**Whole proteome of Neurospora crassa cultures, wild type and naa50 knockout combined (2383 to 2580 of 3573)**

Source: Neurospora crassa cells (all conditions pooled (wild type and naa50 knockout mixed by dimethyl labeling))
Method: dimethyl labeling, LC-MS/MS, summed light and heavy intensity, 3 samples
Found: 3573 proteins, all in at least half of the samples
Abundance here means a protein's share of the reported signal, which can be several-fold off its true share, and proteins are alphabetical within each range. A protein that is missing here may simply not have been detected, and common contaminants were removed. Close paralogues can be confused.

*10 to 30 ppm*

| gene | protein |
| --- | --- |
| 93G11.130 | Probable methionine--tRNA ligase, mitochondrial |
| ADK2 | GTP:AMP phosphotransferase, mitochondrial |
| al-1 | Phytoene desaturase |
| alg-2 | Alpha-1,3/1,6-mannosyltransferase alg-2 |
| apg-10 | Autophagy-related protein 18 |
| bud6 | Actin-interacting protein |
| cbp-4 | Assembly factor cbp-4 |
| cef-1 | Pre-mRNA-splicing factor cef-1 |
| chit-1 | Chitinase-1 |
| chs-3 | Chitin synthase 3 |
| cia30 | Complex I intermediate-associated protein 30, mitochondrial |
| cr-1 | Adenylate cyclase |
| crf2-1 | Chromatin-remodeling ATPase INO80 |
| csn-1 | COP9 signalosome complex subunit 1 |
| csn-8 | Protein CSN12 homolog |
| csp-2 | CP2 transcription factor, variant |
| cys-12 | Cysteine synthase 2 |
| cyt-5 | DNA-directed RNA polymerase, mitochondrial |
| dbf2 | AGC/NDR protein kinase |
| dnr-8 | Flap endonuclease 1 |
| dus-3 | tRNA-dihydrouridine(47) synthase [NAD(P)(+)] |
| EFM5 | Protein-lysine N-methyltransferase EFM5 |
| gem-1 | Mitochondrial Rho GTPase 1 |
| gh18-6 | Chitinase |
| gh18-7 | Chitinase |
| gh47-1 | alpha-1,2-Mannosidase |
| gh63-1 | Mannosyl-oligosaccharide glucosidase, variant |
| gna-2 | Guanine nucleotide-binding protein alpha-2 subunit |
| hsf-1 | Heat-shock transcription factor-1 |
| kex1 | Pheromone-processing carboxypeptidase kex1 |
| mob1-1 | Probable maintenance of ploidy protein mob1 |
| msp-1 | Pre-mRNA-splicing factor cwc22 |
| NCU00008 | Longevity-assurance protein 1 |
| NCU00059 | RIX1 domain-containing protein |
| NCU00182 | Integral membrane protein |
| NCU00210 | Nuclear cap-binding protein subunit 2 |
| NCU00280 | Conserved oligomeric Golgi complex subunit 1 |
| NCU00316 | Peroxisomal adenine nucleotide transporter 1 |
| NCU00335 | Pre-mRNA-splicing factor cwc15 |
| NCU00501 | Nucleolar complex protein 4 |
| NCU00553 | Rho GTPase activator |
| NCU00599 | Mito ribosomal protein S22 |
| NCU00621 | TORC1 growth control complex subunit Kog1 |
| NCU00693 | Exosome complex exonuclease RRP40 |
| NCU00814 | DUF605-domain-containing protein |
| NCU00995 | Uncharacterized protein |
| NCU01061 | Dienelactone hydrolase |
| NCU01165 | LEM3/CDC50 family protein |
| NCU01189 | UBA domain-containing protein |
| NCU01361 | Sec39 domain-containing protein |
| NCU01364 | Oxidoreductase |
| NCU01469 | IF3_C domain-containing protein |
| NCU01782 | Ras guanyl-nucleotide exchange factor RasGEF |
| NCU01807 | Uncharacterized protein |
| NCU01855 | NTP_transf_9 domain-containing protein |
| NCU01913 | Pre-mRNA splicing factor |
| NCU01930 | U6 snRNP-associated protein Lsm7 |
| NCU02025 | Nup53p-like protein |
| NCU02056 | Salicylaldehyde dehydrogenase |
| NCU02096 | Flavohemoglobin |
| NCU02148 | Triacylglycerol lipase |
| NCU02223 | TFIID_20kDa domain-containing protein |
| NCU02278 | FAD-binding FR-type domain-containing protein |
| NCU02368 | Rhomboid protein 2 |
| NCU02403 | Ubiquinone biosynthesis protein |
| NCU02423 | Mitoferrin-1 |
| NCU02490 | DnaJ domain-containing protein |
| NCU02494 | DRIM domain-containing protein |
| NCU02498 | Cullin-3 |
| NCU02539 | DNA helicase |
| NCU02784 | Nascent polypeptide-associated complex subunit alpha-like UBA domain-containing protein |
| NCU02793 | Involucrin repeat protein |
| NCU02941 | RraA-like protein |
| NCU03018 | Small nucleolar ribonucleoprotein complex subunit |
| NCU03047 | Transcription initiation factor IIF subunit beta |
| NCU03081 | Uncharacterized protein |
| NCU03089 | WH2 domain-containing protein |
| NCU03231 | Mitochondrial chaperone BCS1 |
| NCU03261 | Splicing factor U2AF 23 kDa subunit |
| NCU03268 | RNase_PH domain-containing protein |
| NCU03313 | Uncharacterized protein |
| NCU03338 | SAP domain-containing protein |
| NCU03410 | DUF2470 domain-containing protein |
| NCU03423 | Secretory pathway protein Ssp120 |
| NCU03498 | Lcc3 |
| NCU03572 | SWI-SNF complex subunit |
| NCU03597 | DNA polymerase alpha subunit B |
| NCU03617 | Haloacid dehalogenase |
| NCU03661 | GTPase-activating protein GYP7 |
| NCU03846 | Pseudouridine synthase |
| NCU03925 | Toxin biosynthesis protein |
| NCU04090 | Niemann-Pick C1 protein |
| NCU04116 | DUF618 domain-containing protein, variant |
| NCU04144 | O-acyltransferase |
| NCU04176 | RNA polymerase II Elongator subunit |
| NCU04241 | TBC1 domain family member 22A |
| NCU04376 | WD_REPEATS_REGION domain-containing protein |
| NCU04461 | Transmembrane domain-containing protein |
| NCU04635 | CsbD-like domain-containing protein |
| NCU04637 | BAR adaptor protein RVS167 |
| NCU04647 | Methyltransferase-like protein |
| NCU04669 | HAM1-like N-terminal domain-containing protein |
| NCU04771 | Fructosyl-amino acid oxidase |
| NCU04807 | Universal stress protein family domain-containing protein, variant 3 |
| NCU04857 | 2-hydroxyacid dehydrogenase |
| NCU05064 | C2H2 transcription factor |
| NCU05116 | Phosphoglycerate mutase |
| NCU05134 | Uncharacterized protein |
| NCU05427 | ATP-dependent Clp protease, variant |
| NCU05452 | Splicing factor 3b |
| NCU05941 | PAP2 domain-containing protein, variant |
| NCU05983 | 3,4-dihydroxy-2-butanone 4-phosphate synthase |
| NCU05991 | 3-keto-steroid reductase |
| NCU06029 | Pantetheine-phosphate adenylyltransferase family protein |
| NCU06142 | Transaldolase |
| NCU06183 | Vacuolar protein sorting protein DigA |
| NCU06258 | DRBM domain-containing protein |
| NCU06395 | YL1_C domain-containing protein |
| NCU06413 | Uncharacterized protein |
| NCU06465 | SUR2 |
| NCU06468 | Midasin |
| NCU06497 | Cell division cycle protein 123 |
| NCU06569 | AP-3 adaptor complex subunit beta |
| NCU06615 | CoA_binding domain-containing protein |
| NCU06694 | Elongation of fatty acids protein |
| NCU06750 | Coiled-coil domain-containing protein 25 |
| NCU06777 | Syntaxin |
| NCU06780 | tRNA (Uracil-5-)-methyltransferase |
| NCU06959 | PWI domain-containing protein |
| NCU06998 | Scavenger mRNA decapping enzyme |
| NCU07100 | Peptidase M20 domain-containing protein 2 |
| NCU07110 | F-box domain-containing protein |
| NCU07121 | Modin |
| NCU07258 | Phosphoglycerate mutase |
| NCU07299 | Splicing factor 3a subunit 2 |
| NCU07375 | MFS phosphate transporter |
| NCU07466 | Cystathionine beta-synthase |
| NCU07495 | Sphingolipid long chain base-responsive protein LSP1 |
| NCU07548 | RRM domain-containing protein |
| NCU07672 | CUE domain-containing protein |
| NCU07846 | C2H2-type domain-containing protein |
| NCU07910 | Fatty acid hydroxylase domain-containing protein |
| NCU07988 | ATPase family AAA domain-containing protein 1 |
| NCU08029 | Thiamine pyrophosphokinase |
| NCU08226 | Glyco_trans_2-like domain-containing protein |
| NCU08228 | UDP-glucose dehydrogenase |
| NCU08440 | N-acetyltransferase domain-containing protein |
| NCU08840 | Chromatin remodeling complex subunit |
| NCU08922 | Uncharacterized protein |
| NCU08927 | Sphingolipid delta(4)-desaturase |
| NCU08959 | Uncharacterized protein |
| NCU09001 | CCR4-NOT transcription complex subunit 7 |
| NCU09130 | Transcriptional regulatory protein DEP1 |
| NCU09161 | Protein DOM34 homolog |
| NCU09192 | CDP-diacylglycerol--inositol 3-phosphatidyltransferase |
| NCU09259 | NTF2 domain-containing protein |
| NCU09319 | Sister chromatid separation protein |
| NCU09504 | Uncharacterized protein |
| NCU09683 | Haloacid dehalogenase |
| NCU09819 | Cyclophilin-type peptidyl-prolyl cis-trans isomerase |
| NCU09869 | Exocyst complex component Sec3, variant |
| NCU09886 | Mesaconyl-C4 CoA hydratase |
| NCU09930 | Folic acid synthesis protein |
| NCU09980 | DUF255 domain-containing protein |
| NCU10053 | Thymidylate synthase |
| NCU10351 | Pyridoxine kinase |
| NCU11050 | DUF455 domain-containing protein |
| NCU11186 | NUDIX family hydrolase |
| NCU11187 | Signal sequence receptor alpha subunit |
| NCU11251 | Pre-mRNA splicing factor, variant |
| NCU11323 | Uncharacterized protein |
| NCU11371 | COBW domain-containing protein 1 |
| NCU11406 | MOSC domain-containing protein |
| NCU16396 | Protoporphyrinogen oxidase |
| NCU16541 | Myb-like domain-containing protein |
| NCU16656 | ARM repeat-containing protein |
| NCU16769 | Flavodoxin and radical SAM domain-containing protein |
| NCU16903 | Uncharacterized protein |
| ndh-5 | NADH-ubiquinone oxidoreductase chain 5 |
| nnt-1 | Protein N-terminal and lysine N-methyltransferase efm7 |
| nst-1 | Chromatin regulatory protein sir2 |
| nuo11.6 | NADH:ubiquinone oxidoreductase 11.6kD subunit |
| nuo9.5 | NADH-ubiquinone oxidoreductase 9.5 kDa subunit |
| oxa-2 | OXA-2 |
| pex19 | Peroxin |
| pex26 | Peroxin-26 Pex26-Penicillium chrysogenum |
| pmr-1 | Calcium-transporting ATPase |
| PSD1 | Phosphatidylserine decarboxylase proenzyme 1, mitochondrial |
| rbg-40 | Serine/threonine-protein kinase RIO2 |
| rho-3 | Small Rho-type GTPase |
| rnp-2 | mRNA-capping enzyme subunit alpha |
| ro-6 | Cytoplasmic dynein 1 intermediate chain 2 |
| sec5 | Exocyst complex component SEC5 |
| stk-4 | Serine/threonine-protein kinase ste20 |
| sws2 | Small ribosomal subunit protein uS13m |
| tob38 | Mitochondrial outer membrane protein |
| ty-1 | Mapkkk cascade protein kinase regulator ste50 |
| vps27 | Vacuolar protein sorting-associated protein 27 |